**Zea mays ZEAMMB73_Zm00001d027558 Aconitate hydratase 1**

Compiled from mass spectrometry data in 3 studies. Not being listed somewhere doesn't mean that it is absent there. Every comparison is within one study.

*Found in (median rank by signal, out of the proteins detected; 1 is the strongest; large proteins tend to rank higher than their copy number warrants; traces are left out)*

root (Zea mays with Herbaspirillum seropedicae) | rank 280 of 1000 (1 study)
callus | rank 730 of 1400 (1 study)
embryo | rank 1100 of 1700 (1 study)

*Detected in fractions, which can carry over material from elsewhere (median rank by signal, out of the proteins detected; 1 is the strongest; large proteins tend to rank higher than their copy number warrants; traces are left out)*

root, soluble fraction | rank 320 of 1100 (1 study)

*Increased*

callus induced from immature embryo (one month) vs immature embryo, in callus induced in culture from immature zygotic embryos of maize Tuxpeño VS-535 vs immature zygotic embryos of maize Tuxpeño VS-535: 1.9-fold (n=3)
mature embryo vs immature embryo, in mature zygotic embryos of maize Tuxpeño VS-535 vs immature zygotic embryos of maize Tuxpeño VS-535: 1.7-fold (n=3)